# TIM21 Probable mitochondrial import inner membrane translocase subunit TIM21, Arabidopsis thaliana [Q1G3L1]

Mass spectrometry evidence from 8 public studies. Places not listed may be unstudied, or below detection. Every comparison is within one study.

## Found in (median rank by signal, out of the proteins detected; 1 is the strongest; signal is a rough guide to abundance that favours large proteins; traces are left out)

mature pollen  rank 1400 of 3700 (1 study)
root  rank 1900 of 5700 (2 studies, 1600 to 2100)
seed  rank 3900 of 7800 (1 study)
seedling  rank 3200 of 4900 (3 studies, 1100 to 4200)
whole plant  rank 5800 of 10000 (1 study)